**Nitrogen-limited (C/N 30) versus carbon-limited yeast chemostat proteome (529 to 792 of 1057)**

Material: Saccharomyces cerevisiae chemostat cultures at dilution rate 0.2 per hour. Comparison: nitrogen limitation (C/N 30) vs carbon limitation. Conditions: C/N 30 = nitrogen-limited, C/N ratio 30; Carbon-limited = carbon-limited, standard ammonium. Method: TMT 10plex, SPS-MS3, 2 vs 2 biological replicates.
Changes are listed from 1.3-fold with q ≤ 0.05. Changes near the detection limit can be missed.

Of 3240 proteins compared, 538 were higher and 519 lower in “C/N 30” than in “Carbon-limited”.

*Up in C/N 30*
- SRB2, Mediator of RNA polymerase II transcription subunit 20 [P34162]: 1.7x, 2/2 agree, q=0.004
- RPC34, DNA-directed RNA polymerase III subunit RPC6 [P32910]: 1.7x, 2/2 agree, q=0.02
- PUB1, Nuclear and cytoplasmic polyadenylated RNA-binding protein PUB1 [P32588]: 1.7x, 2/2 agree, q=0.009
- PRX1, Peroxiredoxin PRX1, mitochondrial [P34227]: 1.7x, 2/2 agree, q=0.003
- MNN4, Mannosyltransferase regulator 4 [P36044]: 1.7x, 2/2 agree, q=0.002
- CRP1, Cruciform DNA-recognizing protein 1 [P38845]: 1.7x, 2/2 agree, q=0.003
- YGL159W, Uncharacterized protein YGL159W [P53110]: 1.7x, 2/2 agree, q=0.009
- HCS1, DNA polymerase alpha-associated DNA helicase A [P34243]: 1.7x, 2/2 agree, q=0.04
- ISC1, Inositol phosphosphingolipids phospholipase C [P40015]: 1.7x, 2/2 agree, q=0.003
- YBL055C, Deoxyribonuclease Tat-D [P34220]: 1.7x, 2/2 agree, q=0.04
- ERP1, Protein ERP1 [Q05359]: 1.7x, 2/2 agree, q=0.05
- DCS1, m7GpppX diphosphatase [Q06151]: 1.7x, 2/2 agree, q=0.01
- WHI3, Protein WHI3 [P34761]: 1.7x, 2/2 agree, q=0.02
- ADE16, Bifunctional purine biosynthesis protein ADE16 [P54113]: 1.7x, 2/2 agree, q=0.01
- GLC7, Serine/threonine-protein phosphatase PP1-2 [P32598]: 1.7x, 2/2 agree, q=0.03
- PHO81, Phosphate system positive regulatory protein PHO81 [P17442]: 1.7x, 2/2 agree, q=0.002
- BUD32, EKC/KEOPS complex subunit BUD32 [P53323]: 1.7x, 2/2 agree, q=0.02
- YCP4, Flavoprotein-like protein YCP4 [P25349]: 1.7x, 2/2 agree, q=0.02
- TOR1, Serine/threonine-protein kinase TOR1 [P35169]: 1.7x, 2/2 agree, q=0.001
- GPB1, Guanine nucleotide-binding protein subunit beta 1 [Q08886]: 1.7x, 2/2 agree, q=0.003
- PCL8, PHO85 cyclin-8 [Q08966]: 1.7x, 2/2 agree, q=0.008
- RAD16, DNA repair protein RAD16 [P31244]: 1.7x, 2/2 agree, q=0.0008
- GCV2, Glycine dehydrogenase (decarboxylating), mitochondrial [P49095]: 1.7x, 2/2 agree, q=0.002
- ACO1, Aconitate hydratase, mitochondrial [P19414]: 1.7x, 2/2 agree, q=0.002
- PRE6, Proteasome subunit alpha type-4 [P40303]: 1.7x, 2/2 agree, q=0.02
- APA1, Protein APA1 [P16550]: 1.7x, 2/2 agree, q=0.03
- MSH3, DNA mismatch repair protein MSH3 [P25336]: 1.7x, 2/2 agree, q=0.007
- SOD1, Superoxide dismutase [Cu-Zn] [P00445]: 1.7x, 2/2 agree, q=0.009
- LEA1, U2 small nuclear ribonucleoprotein A' [Q08963]: 1.7x, 2/2 agree, q=0.02
- PET191, Mitochondrial protein PET191 [Q02772]: 1.7x, 2/2 agree, q=0.03
- YPR170W-B, V-type proton ATPase subunit f [P0C5R9]: 1.7x, 2/2 agree, q=0.005
- ODC2, Mitochondrial 2-oxodicarboxylate carrier 2 [Q99297]: 1.7x, 2/2 agree, q=0.005
- KES1, Oxysterol-binding protein homolog 4 [P35844]: 1.7x, 2/2 agree, q=0.01
- BAR1, Barrierpepsin [P12630]: 1.6x, 2/2 agree, q=0.001
- PMA1, Plasma membrane ATPase 1 [P05030]: 1.6x, 2/2 agree, q=0.01
- YPR148C, Uncharacterized protein YPR148C [Q06523]: 1.6x, 2/2 agree, q=0.03
- CRH1, Congo red hypersensitive protein 1 [P53301]: 1.6x, 2/2 agree, q=0.008
- ACS2, Acetyl-coenzyme A synthetase 2 [P52910]: 1.6x, 2/2 agree, q=0.03
- IRA1, Inhibitory regulator protein IRA1 [P18963]: 1.6x, 2/2 agree, q=0.002
- NMA111, Pro-apoptotic serine protease NMA111 [P53920]: 1.6x, 2/2 agree, q=0.02
- TFB6, General transcription and DNA repair factor IIH subunit TFB6 [Q08816]: 1.6x, 2/2 agree, q=0.03
- PTI1, Protein PTI1 [P39927]: 1.6x, 2/2 agree, q=0.02
- POC4, Proteasome chaperone 4 [Q12245]: 1.6x, 2/2 agree, q=0.05
- GSC2, 1,3-beta-glucan synthase component GSC2 [P40989]: 1.6x, 2/2 agree, q=0.02
- MEF1, Elongation factor G, mitochondrial [P25039]: 1.6x, 2/2 agree, q=0.05
- BER1, SRR1-like protein BER1 [Q06688]: 1.6x, 2/2 agree, q=0.04
- SCW4, Probable family 17 glucosidase SCW4 [P53334]: 1.6x, 2/2 agree, q=0.005
- RNR1, Ribonucleoside-diphosphate reductase large chain 1 [P21524]: 1.6x, 2/2 agree, q=0.002
- NBP1, NAP1-binding protein [P52919]: 1.6x, 2/2 agree, q=0.01
- PIP2, Peroxisome proliferation transcriptional regulator [P52960]: 1.6x, 2/2 agree, q=0.003
- OYE3, NADPH dehydrogenase 3 [P41816]: 1.6x, 2/2 agree, q=0.02
- BAT1, Branched-chain-amino-acid aminotransferase, mitochondrial [P38891]: 1.6x, 2/2 agree, q=0.004
- PHO91, Low-affinity phosphate transporter PHO91 [P27514]: 1.6x, 2/2 agree, q=0.002
- VTC5, Vacuole transporter chaperone complex subunit 5 [P38966]: 1.6x, 2/2 agree, q=0.002
- RHO1, GTP-binding protein RHO1 [P06780]: 1.6x, 2/2 agree, q=0.02
- SPC19, DASH complex subunit SPC19 [Q03954]: 1.6x, 2/2 agree, q=0.003
- LSM1, LSM1-LSM7 complex subunit LSM1 [P47017]: 1.6x, 2/2 agree, q=0.03
- BOS1, Protein transport protein BOS1 [P25385]: 1.6x, 2/2 agree, q=0.05
- ALG12, Dol-P-Man:Man(7)GlcNAc(2)-PP-Dol alpha-1,6-mannosyltransferase [P53730]: 1.6x, 2/2 agree, q=0.01
- YCK1, Casein kinase I homolog 1 [P23291]: 1.6x, 2/2 agree, q=0.02
- PPN1, Endopolyphosphatase [Q04119]: 1.6x, 2/2 agree, q=0.03
- YMR102C, WD repeat-containing protein YMR102C [Q03177]: 1.6x, 2/2 agree, q=0.03
- TGL3, Triacylglycerol lipase 3 [P40308]: 1.6x, 2/2 agree, q=0.003
- FAP7, Adenylate kinase isoenzyme 6 homolog FAP7 [Q12055]: 1.6x, 2/2 agree, q=0.04
- CHO2, Phosphatidylethanolamine N-methyltransferase [P05374]: 1.6x, 2/2 agree, q=0.008
- THO1, Protein THO1 [P40040]: 1.6x, 2/2 agree, q=0.03
- RHO3, GTP-binding protein RHO3 [Q00245]: 1.6x, 2/2 agree, q=0.04
- PIL1, Sphingolipid long chain base-responsive protein PIL1 [P53252]: 1.6x, 2/2 agree, q=0.001
- ALO1, D-arabinono-1,4-lactone oxidase [P54783]: 1.6x, 2/2 agree, q=0.05
- COQ11, MIOREX complex component 2 [Q05892]: 1.6x, 2/2 agree, q=0.008
- MET16, Phosphoadenosine phosphosulfate reductase [P18408]: 1.6x, 2/2 agree, q=0.02
- YBR053C, Uncharacterized protein YBR053C [P38235]: 1.6x, 2/2 agree, q=0.006
- MLC1, Myosin light chain 1 [P53141]: 1.6x, 2/2 agree, q=0.04
- MCY1, Putative mitochondrial cysteine synthase [P53206]: 1.6x, 2/2 agree, q=0.02
- POM152, Nucleoporin POM152 [P39685]: 1.6x, 2/2 agree, q=0.04
- CAB4, Phosphopantetheine adenylyltransferase [P53332]: 1.6x, 2/2 agree, q=0.007
- TSA1, Peroxiredoxin TSA1 [P34760]: 1.6x, 2/2 agree, q=0.04
- MLH1, DNA mismatch repair protein MLH1 [P38920]: 1.6x, 2/2 agree, q=0.02
- FRA1, Putative Xaa-Pro aminopeptidase FRA1 [Q07825]: 1.6x, 2/2 agree, q=0.005
- YGR210C, Uncharacterized GTP-binding protein YGR210C [P42942]: 1.6x, 2/2 agree, q=0.003
- YCF1, Metal resistance protein YCF1 [P39109]: 1.6x, 2/2 agree, q=0.002
- EDC3, Enhancer of mRNA-decapping protein 3 [P39998]: 1.6x, 2/2 agree, q=0.05
- GAT1, Transcriptional regulatory protein GAT1 [P43574]: 1.6x, 2/2 agree, q=0.004
- YSC84, Protein YSC84 [P32793]: 1.6x, 2/2 agree, q=0.003
- CDC73, Cell division control protein 73 [Q06697]: 1.6x, 2/2 agree, q=0.04
- RAD54, DNA repair and recombination protein RAD54 [P32863]: 1.6x, 2/2 agree, q=0.01
- SCS3, Acyl-coenzyme A diphosphatase SCS3 [P53012]: 1.6x, 2/2 agree, q=0.004
- HTA1, Histone H2A.1 [P04911]: 1.6x, 2/2 agree, q=0.002
- SSH4, Protein SSH4 [P32343]: 1.6x, 2/2 agree, q=0.02
- CPR3, Peptidyl-prolyl cis-trans isomerase C, mitochondrial [P25719]: 1.5x, 2/2 agree, q=0.04
- CPR7, Peptidyl-prolyl cis-trans isomerase CYP7 [P47103]: 1.5x, 2/2 agree, q=0.03
- GCS1, ADP-ribosylation factor GTPase-activating protein GCS1 [P35197]: 1.5x, 2/2 agree, q=0.009
- CKA2, Casein kinase II subunit alpha' [P19454]: 1.5x, 2/2 agree, q=0.01
- TOH1, Probable circularly permuted 1,3-beta-glucanase YJL171C [P46992]: 1.5x, 2/2 agree, q=0.007
- YNL115C, Uncharacterized vacuolar membrane protein YNL115C [P53925]: 1.5x, 2/2 agree, q=0.007
- YAF9, Protein AF-9 homolog [P53930]: 1.5x, 2/2 agree, q=0.03
- HTZ1, Histone H2A.Z [Q12692]: 1.5x, 2/2 agree, q=0.01
- NCE103, Carbonic anhydrase [P53615]: 1.5x, 2/2 agree, q=0.01
- PEX14, Peroxisomal membrane protein PEX14 [P53112]: 1.5x, 2/2 agree, q=0.04
- ATP22, Mitochondrial translation factor ATP22 [P50273]: 1.5x, 2/2 agree, q=0.01
- RAS2, Ras-like protein 2 [P01120]: 1.5x, 2/2 agree, q=0.008
- VNX1, Low affinity vacuolar monovalent cation/H(+) antiporter [P42839]: 1.5x, 2/2 agree, q=0.009
- TPT1, tRNA 2'-phosphotransferase [Q12272]: 1.5x, 2/2 agree, q=0.02
- DBF2, Cell cycle protein kinase DBF2 [P22204]: 1.5x, 2/2 agree, q=0.004
- RAD59, DNA repair protein RAD59 [Q12223]: 1.5x, 2/2 agree, q=0.05
- ATG22, Autophagy-related protein 22 [P25568]: 1.5x, 2/2 agree, q=0.006
- ADP1, Probable ATP-dependent permease [P25371]: 1.5x, 2/2 agree, q=0.006
- IML1, Vacuolar membrane-associated protein IML1 [P47170]: 1.5x, 2/2 agree, q=0.01
- SDS22, Protein phosphatase 1 regulatory subunit SDS22 [P36047]: 1.5x, 2/2 agree, q=0.01
- YOS9, Protein OS-9 homolog [Q99220]: 1.5x, 2/2 agree, q=0.02
- GRH1, GRASP65 homolog protein 1 [Q04410]: 1.5x, 2/2 agree, q=0.01
- YAK1, Dual specificity protein kinase YAK1 [P14680]: 1.5x, 2/2 agree, q=0.004
- CDC31, Cell division control protein 31 [P06704]: 1.5x, 2/2 agree, q=0.03
- BEM3, GTPase-activating protein BEM3 [P32873]: 1.5x, 2/2 agree, q=0.004
- ARP3, Actin-related protein 3 [P47117]: 1.5x, 2/2 agree, q=0.03
- VMA5, V-type proton ATPase subunit C [P31412]: 1.5x, 2/2 agree, q=0.003
- RPN13, 26S proteasome regulatory subunit RPN13 [O13563]: 1.5x, 2/2 agree, q=0.03
- SOG2, Leucine-rich repeat-containing protein SOG2 [Q08817]: 1.5x, 2/2 agree, q=0.01
- DUO1, DASH complex subunit DUO1 [P53168]: 1.5x, 2/2 agree, q=0.01
- SWI6, Regulatory protein SWI6 [P09959]: 1.5x, 2/2 agree, q=0.01
- PTC3, Protein phosphatase 2C homolog 3 [P34221]: 1.5x, 2/2 agree, q=0.02
- ERG27, 3-keto-steroid reductase ERG27 [Q12452]: 1.5x, 2/2 agree, q=0.03
- FCY2, Purine-cytosine permease FCY2 [P17064]: 1.5x, 2/2 agree, q=0.02
- TRS31, Trafficking protein particle complex subunit 31 [Q03337]: 1.5x, 2/2 agree, q=0.04
- SEC27, Coatomer subunit beta' [P41811]: 1.5x, 2/2 agree, q=0.01
- PHO8, Repressible alkaline phosphatase [P11491]: 1.5x, 2/2 agree, q=0.005
- VMA8, V-type proton ATPase subunit D [P32610]: 1.5x, 2/2 agree, q=0.003
- TRM112, Multifunctional methyltransferase subunit TRM112 [P53738]: 1.5x, 2/2 agree, q=0.04
- ADE3, C-1-tetrahydrofolate synthase, cytoplasmic [P07245]: 1.5x, 2/2 agree, q=0.04
- DBF20, Serine/threonine-protein kinase DBF20 [P32328]: 1.5x, 2/2 agree, q=0.005
- VTC1, Vacuolar transporter chaperone complex subunit 1 [P40046]: 1.5x, 2/2 agree, q=0.02
- YSP2, Membrane-anchored lipid-binding protein YSP2 [Q06681]: 1.5x, 2/2 agree, q=0.01

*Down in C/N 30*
- PET127, Putative mitochondrial translation system component PET127 [P32606]: 1.5x, 2/2 agree, q=0.03
- ARO3, Phospho-2-dehydro-3-deoxyheptonate aldolase, phenylalanine-inhibited [P14843]: 1.5x, 2/2 agree, q=0.005
- MRPL19, Large ribosomal subunit protein uL11m [P53875]: 1.5x, 2/2 agree, q=0.01
- TRM7, tRNA (cytidine(32)/guanosine(34)-2'-O)-methyltransferase [P38238]: 1.5x, 2/2 agree, q=0.02
- PRP31, Pre-mRNA-processing factor 31 [P49704]: 1.5x, 2/2 agree, q=0.01
- DPH5, Diphthine methyl ester synthase [P32469]: 1.5x, 2/2 agree, q=0.02
- HOM3, Aspartokinase [P10869]: 1.5x, 2/2 agree, q=0.01
- SEC20, Protein transport protein SEC20 [P28791]: 1.5x, 2/2 agree, q=0.009
- ADD37, Alpha1-proteinase inhibitor-degradation deficient protein 37 [Q03233]: 1.5x, 2/2 agree, q=0.004
- YGK1, 5'-deoxynucleotidase YGK1 [P53144]: 1.5x, 2/2 agree, q=0.04
- SCM4, Protein SCM4 [P32564]: 1.5x, 2/2 agree, q=0.005
- MRPL24, Large ribosomal subunit protein bL28m [P36525]: 1.5x, 2/2 agree, q=0.02
- ECM1, Shuttling pre-60S factor ECM1 [P39715]: 1.5x, 2/2 agree, q=0.006
- PPT1, Serine/threonine-protein phosphatase T [P53043]: 1.5x, 2/2 agree, q=0.008
- PAP1, Poly(A) polymerase [P29468]: 1.5x, 2/2 agree, q=0.006
- CPA2, Carbamoyl phosphate synthase arginine-specific large chain [P03965]: 1.5x, 2/2 agree, q=0.02
- COX20, Cytochrome c oxidase assembly protein COX20, mitochondrial [Q04935]: 1.5x, 2/2 agree, q=0.02
- MAK16, Protein MAK16 [P10962]: 1.5x, 2/2 agree, q=0.003
- RPL14A, Large ribosomal subunit protein eL14A [P36105]: 1.5x, 2/2 agree, q=0.003
- PPM1, Leucine carboxyl methyltransferase 1 [Q04081]: 1.5x, 2/2 agree, q=0.05
- MSC1, Meiotic sister chromatid recombination protein 1 [Q03104]: 1.5x, 2/2 agree, q=0.008
- EMW1, Essential for maintenance of the cell wall protein 1 [P42842]: 1.5x, 2/2 agree, q=0.003
- BNA6, Nicotinate-nucleotide pyrophosphorylase [carboxylating] [P43619]: 1.5x, 2/2 agree, q=0.02
- HGH1, Protein HGH1 [P48362]: 1.5x, 2/2 agree, q=0.003
- MDN1, Midasin [Q12019]: 1.5x, 2/2 agree, q=0.003
- THO2, THO complex subunit 2 [P53552]: 1.5x, 2/2 agree, q=0.01
- SLF1, Protein SLF1 [Q12034]: 1.5x, 2/2 agree, q=0.02
- DRS1, ATP-dependent RNA helicase DRS1 [P32892]: 1.5x, 2/2 agree, q=0.006
- RMT2, Protein arginine N-methyltransferase 2 [Q03305]: 1.5x, 2/2 agree, q=0.02
- ARO4, Phospho-2-dehydro-3-deoxyheptonate aldolase, tyrosine-inhibited [P32449]: 1.5x, 2/2 agree, q=0.02
- PEX10, Peroxisome biogenesis factor 10 [Q05568]: 1.5x, 2/2 agree, q=0.009
- FYV4, Small ribosomal subunit protein mS41 [P38783]: 1.5x, 2/2 agree, q=0.01
- JEM1, DnaJ-like chaperone JEM1 [P40358]: 1.5x, 2/2 agree, q=0.005
- NOP15, Ribosome biogenesis protein 15 [P53927]: 1.5x, 2/2 agree, q=0.03
- RPP0, Large ribosomal subunit protein uL10 [P05317]: 1.5x, 2/2 agree, q=0.004
- TRP1, N-(5'-phosphoribosyl)anthranilate isomerase [P00912]: 1.5x, 2/2 agree, q=0.03
- FMP25, Protein FMP25, mitochondrial [Q08023]: 1.5x, 2/2 agree, q=0.02
- YPK2, Serine/threonine-protein kinase YPK2/YKR2 [P18961]: 1.5x, 2/2 agree, q=0.05
- APN1, Apurinic-apyrimidinic endonuclease 1 [P22936]: 1.5x, 2/2 agree, q=0.02
- HAS1, ATP-dependent RNA helicase HAS1 [Q03532]: 1.5x, 2/2 agree, q=0.004
- RPL42B, Large ribosomal subunit protein eL42B [P0CX28]: 1.5x, 2/2 agree, q=0.02
- GLY1, Low specificity L-threonine aldolase [P37303]: 1.5x, 2/2 agree, q=0.02
- CTM1, Cytochrome c lysine N-methyltransferase 1 [P38818]: 1.5x, 2/2 agree, q=0.01
- MTO1, Mitochondrial translation optimization protein 1 [P53070]: 1.5x, 2/2 agree, q=0.004
- TAH18, NADPH-dependent diflavin oxidoreductase 1 [Q12181]: 1.5x, 2/2 agree, q=0.007
- RCL1, rRNA processing protein RCL1 [Q08096]: 1.5x, 2/2 agree, q=0.004
- GPA2, Guanine nucleotide-binding protein alpha-2 subunit [P10823]: 1.5x, 2/2 agree, q=0.03
- ARG8, Acetylornithine aminotransferase, mitochondrial [P18544]: 1.5x, 2/2 agree, q=0.003
- GID8, GID complex subunit 8 [P40208]: 1.5x, 2/2 agree, q=0.03
- LSG1, Large subunit GTPase 1 [P53145]: 1.5x, 2/2 agree, q=0.01
- LYS14, Lysine biosynthesis regulatory protein LYS14 [P40971]: 1.5x, 2/2 agree, q=0.02
- RTT103, Regulator of Ty1 transposition protein 103 [Q05543]: 1.5x, 2/2 agree, q=0.01
- RTK1, Probable serine/threonine-protein kinase RTK1 [Q12100]: 1.5x, 2/2 agree, q=0.008
- MRP1, Small ribosomal subunit protein mS43 [P10662]: 1.5x, 2/2 agree, q=0.01
- LYS4, Homoaconitase, mitochondrial [P49367]: 1.5x, 2/2 agree, q=0.02
- MIC26, MICOS subunit MIC26 [P50087]: 1.5x, 2/2 agree, q=0.02
- CMC2, COX assembly mitochondrial protein 2 [Q3E7A4]: 1.5x, 2/2 agree, q=0.01
- IMG2, Large ribosomal subunit protein mL49 [P25642]: 1.5x, 2/2 agree, q=0.01
- RIB4, 6,7-dimethyl-8-ribityllumazine synthase [P50861]: 1.5x, 2/2 agree, q=0.01
- PPZ1, Serine/threonine-protein phosphatase PP-Z1 [P26570]: 1.5x, 2/2 agree, q=0.008
- RRP7, Ribosomal RNA-processing protein 7 [P25368]: 1.5x, 2/2 agree, q=0.009
- YKL091C, CRAL-TRIO domain-containing protein YKL091C [P33324]: 1.5x, 2/2 agree, q=0.03
- TUF1, Elongation factor Tu, mitochondrial [P02992]: 1.5x, 2/2 agree, q=0.01
- PGI1, Glucose-6-phosphate isomerase [P12709]: 1.5x, 2/2 agree, q=0.01
- CFD1, Cytosolic Fe-S cluster assembly factor CFD1 [P40558]: 1.5x, 2/2 agree, q=0.01
- RSM27, Small ribosomal subunit protein mS33 [P53305]: 1.5x, 2/2 agree, q=0.007
- IPP1, Inorganic pyrophosphatase [P00817]: 1.5x, 2/2 agree, q=0.02
- MAK5, ATP-dependent RNA helicase MAK5 [P38112]: 1.5x, 2/2 agree, q=0.004
- CAT8, Regulatory protein CAT8 [P39113]: 1.5x, 2/2 agree, q=0.03
- MRP20, Large ribosomal subunit protein uL23m [P32387]: 1.5x, 2/2 agree, q=0.02
- OCA6, Putative tyrosine-protein phosphatase OCA6 [Q12454]: 1.5x, 2/2 agree, q=0.04
- GLE1, mRNA export factor GLE1 [Q12315]: 1.5x, 2/2 agree, q=0.01
- RCM1, 25S rRNA (cytosine(2278)-C(5))-methyltransferase [P53972]: 1.5x, 2/2 agree, q=0.03
- UTP25, U3 small nucleolar RNA-associated protein 25 [P40498]: 1.5x, 2/2 agree, q=0.007
- RTF1, RNA polymerase-associated protein RTF1 [P53064]: 1.5x, 2/2 agree, q=0.01
- YML079W, Uncharacterized protein YML079W [Q03629]: 1.5x, 2/2 agree, q=0.03
- FSF1, Sideroflexin FSF1 [Q12029]: 1.5x, 2/2 agree, q=0.02
- CLF1, Pre-mRNA-splicing factor CLF1 [Q12309]: 1.5x, 2/2 agree, q=0.02
- YDR132C, Uncharacterized protein YDR132C [Q03900]: 1.5x, 2/2 agree, q=0.007
- PSF2, DNA replication complex GINS protein PSF2 [P40359]: 1.5x, 2/2 agree, q=0.02
- SDC1, COMPASS component SDC1 [Q03323]: 1.5x, 2/2 agree, q=0.01
- GND1, 6-phosphogluconate dehydrogenase, decarboxylating 1 [P38720]: 1.5x, 2/2 agree, q=0.02
- SPE2, S-adenosylmethionine decarboxylase proenzyme [P21182]: 1.5x, 2/2 agree, q=0.01
- DUS1, tRNA-dihydrouridine(16/17) synthase [NAD(P)(+)] [P53759]: 1.5x, 2/2 agree, q=0.007
- FMC1, ATP synthase assembly factor FMC1, mitochondrial [P40491]: 1.5x, 2/2 agree, q=0.03
- VPS9, Vacuolar protein sorting-associated protein 9 [P54787]: 1.5x, 2/2 agree, q=0.01
- YGR266W, Uncharacterized protein YGR266W [P53326]: 1.4x, 2/2 agree, q=0.009
- DBP10, ATP-dependent RNA helicase DBP10 [Q12389]: 1.4x, 2/2 agree, q=0.01
- MRPL33, Large ribosomal subunit protein uL30m [P20084]: 1.4x, 2/2 agree, q=0.02
- YDR109C, D-ribulokinase YDR109C [Q04585]: 1.4x, 2/2 agree, q=0.02
- ERP6, Protein ERP6 [P53198]: 1.4x, 2/2 agree, q=0.007
- PMU1, Probable phosphoglycerate mutase PMU1 [P36069]: 1.4x, 2/2 agree, q=0.02
- RPL14B, Large ribosomal subunit protein eL14B [P38754]: 1.4x, 2/2 agree, q=0.02
- NAS6, Probable 26S proteasome regulatory subunit p28 [P50086]: 1.4x, 2/2 agree, q=0.01
- RRF1, Ribosome-recycling factor, mitochondrial [P38771]: 1.4x, 2/2 agree, q=0.007
- RPL26B, Large ribosomal subunit protein uL24B [P53221]: 1.4x, 2/2 agree, q=0.04
- SAP155, SIT4-associating protein SAP155 [P43612]: 1.4x, 2/2 agree, q=0.01
- PFK26, 6-phosphofructo-2-kinase 1 [P40433]: 1.4x, 2/2 agree, q=0.02
- CLU1, Clustered mitochondria protein 1 [Q03690]: 1.4x, 2/2 agree, q=0.005
- DPB3, DNA polymerase epsilon subunit C [P27344]: 1.4x, 2/2 agree, q=0.01
- MRPL25, Large ribosomal subunit protein mL59 [P23369]: 1.4x, 2/2 agree, q=0.02
- MAE1, NAD-dependent malic enzyme, mitochondrial [P36013]: 1.4x, 2/2 agree, q=0.02
- ROM1, RHO1 GDP-GTP exchange protein 1 [P53046]: 1.4x, 2/2 agree, q=0.02
- YML131W, Uncharacterized membrane protein YML131W [Q03102]: 1.4x, 2/2 agree, q=0.01
- PKP2, [Pyruvate dehydrogenase (acetyl-transferring)] kinase 2, mitochondrial [P53170]: 1.4x, 2/2 agree, q=0.03
- MRPL40, Large ribosomal subunit protein uL24m [P36534]: 1.4x, 2/2 agree, q=0.02
- MSS2, Protein MSS2, mitochondrial [P40990]: 1.4x, 2/2 agree, q=0.02
- YDJ1, Mitochondrial protein import protein MAS5 [P25491]: 1.4x, 2/2 agree, q=0.05
- RPL31A, Large ribosomal subunit protein eL31A [P0C2H8]: 1.4x, 2/2 agree, q=0.03
- LYS9, Saccharopine dehydrogenase [NADP(+), L-glutamate-forming] [P38999]: 1.4x, 2/2 agree, q=0.04
- ERG7, Lanosterol synthase ERG7 [P38604]: 1.4x, 2/2 agree, q=0.04
- RPL13B, Large ribosomal subunit protein eL13B [P40212]: 1.4x, 2/2 agree, q=0.03
- ALD6, Magnesium-activated aldehyde dehydrogenase, cytosolic [P54115]: 1.4x, 2/2 agree, q=0.04
- MIX23, Mitochondrial intermembrane space cysteine motif-containing protein MIX23 [P38162]: 1.4x, 2/2 agree, q=0.005
- RKR1, E3 ubiquitin-protein ligase listerin [Q04781]: 1.4x, 2/2 agree, q=0.006
- FAA4, Long-chain-fatty-acid--CoA ligase 4 [P47912]: 1.4x, 2/2 agree, q=0.03
- GIS4, Protein GIS4 [Q04233]: 1.4x, 2/2 agree, q=0.01
- MSB3, GTPase-activating protein GYP3 [P48566]: 1.4x, 2/2 agree, q=0.04
- ODC1, Mitochondrial 2-oxodicarboxylate carrier 1 [Q03028]: 1.4x, 2/2 agree, q=0.01
- RRP36, rRNA biogenesis protein RRP36 [Q12481]: 1.4x, 2/2 agree, q=0.008
- SWR1, Helicase SWR1 [Q05471]: 1.4x, 2/2 agree, q=0.02
- SLC1, 1-acyl-sn-glycerol-3-phosphate acyltransferase [P33333]: 1.4x, 2/2 agree, q=0.01
- RIX1, Pre-rRNA-processing protein RIX1 [P38883]: 1.4x, 2/2 agree, q=0.01
- IMP3, U3 small nucleolar ribonucleoprotein protein IMP3 [P32899]: 1.4x, 2/2 agree, q=0.04
- YLH47, LETM1 domain-containing protein YLH47, mitochondrial [Q06493]: 1.4x, 2/2 agree, q=0.01
- ISM1, Isoleucine--tRNA ligase, mitochondrial [P48526]: 1.4x, 2/2 agree, q=0.02
- DOT5, Peroxiredoxin DOT5 [P40553]: 1.4x, 2/2 agree, q=0.04
- UGO1, Mitochondrial fusion and transport protein UGO1 [Q03327]: 1.4x, 2/2 agree, q=0.01
- MSE1, Glutamate--tRNA ligase, mitochondrial [P48525]: 1.4x, 2/2 agree, q=0.02
- NOC3, Nucleolar complex-associated protein 3 [Q07896]: 1.4x, 2/2 agree, q=0.02
- TMA16, Translation machinery-associated protein 16 [Q08687]: 1.4x, 2/2 agree, q=0.03
- NOC4, Nucleolar complex protein 4 [Q06512]: 1.4x, 2/2 agree, q=0.01